## Plasma acylcarnitines in mice carrying WM47 human melanoma xenografts: ketogenic diet with medium-chain triglycerides versus control diet

Immunocompromised mice carrying xenografts of the human WM47 melanoma line were fed either a standard control diet or a ketogenic diet. The ketogenic diet combined long-chain triglycerides with C8 and C10 medium-chain triglycerides. Medium-chain fatty acids enter mitochondria largely without the carnitine shuttle and are quickly turned into ketone bodies. Plasma was analysed with a targeted acylcarnitine panel.

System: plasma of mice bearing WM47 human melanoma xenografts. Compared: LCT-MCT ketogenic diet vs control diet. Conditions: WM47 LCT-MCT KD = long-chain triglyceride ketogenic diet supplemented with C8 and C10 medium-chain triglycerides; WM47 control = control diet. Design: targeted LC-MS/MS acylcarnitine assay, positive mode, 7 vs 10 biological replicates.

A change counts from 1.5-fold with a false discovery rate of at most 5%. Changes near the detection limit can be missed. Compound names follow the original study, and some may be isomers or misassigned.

Of 30 compounds tested, 9 were higher and 1 lower in “WM47 LCT-MCT KD” than in “WM47 control”.

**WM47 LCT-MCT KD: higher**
CAR DC5:0;3Me: 3.4x; CAR 10:0: 3.1x; CAR 8:0: 2.4x; CAR 18:0: 2.2x; CAR 4:0;OH: 2.1x; CAR DC5:0: 1.7x; CAR 2:0: 1.6x; CAR 12:0: 1.6x; CAR 12:0;OH: 1.5x.

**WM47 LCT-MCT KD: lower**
Isobutyrylcarnitine: 1.8x.

Decanoylcarnitine and octanoylcarnitine are strongly raised, which fits the medium-chain fats in this diet. Long-chain stearoylcarnitine and 3-hydroxybutyrylcarnitine also rise, while isobutyrylcarnitine, a product of valine breakdown, falls.